## Equus caballus coenzyme Q10 homolog B (S. cerevisiae) (COQ10B)

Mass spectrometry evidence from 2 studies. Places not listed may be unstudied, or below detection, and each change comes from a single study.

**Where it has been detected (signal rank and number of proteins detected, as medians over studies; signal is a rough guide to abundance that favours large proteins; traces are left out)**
• right ventricle [rank 930 of 4600 (1 study)]
• left ventricle [rank 1300 of 3600 (2 studies, 910 to 1700)]
• left atrium [rank 1400 of 3800 (2 studies, 1100 to 1700)]
• right atrium [rank 1600 of 3900 (2 studies, 1000 to 2100)]